# basR (Transcriptional regulatory protein BasR) in Escherichia coli [P30843]

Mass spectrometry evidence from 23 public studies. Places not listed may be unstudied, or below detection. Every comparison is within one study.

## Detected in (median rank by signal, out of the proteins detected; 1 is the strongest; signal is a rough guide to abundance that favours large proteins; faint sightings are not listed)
* cultured cells (Escherichia coli with Piromyces finnis)	rank 640 of 1600 (1 study)
* cultured cells	rank 860 of 1900 (16 studies, middle half 440 to 1300)
* cultured cells (Escherichia coli with Escherichia phage hildybeyeler)	rank 1400 of 2400 (1 study)
* biofilm	rank 1700 of 2600 (1 study)

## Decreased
* norvaline added vs no addition, editing-deficient IleRS, in Escherichia coli K-12 cells: 1.6x (n=4)
* miaA deletion vs wild type, in extraintestinal pathogenic Escherichia coli strain UTI89 grown in LB to mid-log phase: 1.8x (n=3)
* hfq deletion vs wild type, in Escherichia coli K-12 MG1655 cells grown in Gutnick minimal medium and nitrogen-starved for 24 h: 2.7x (n=3)
* corramycin (0.125x MIC) vs DMSO, in Escherichia coli ATCC 25922 cells grown in LB to early stationary phase: 1.8x (n=4)

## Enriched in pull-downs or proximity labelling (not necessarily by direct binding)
* Resc4 pull-down vs column without bait, in soluble lysate of Escherichia coli on Ni-NTA columns: 4.8x (n=2)
* DXPS pull-down vs blank control, in pull-downs from Escherichia coli MG1655 lysate with His-tag immobilized DXPS: 2.2x (n=3, technical repeats)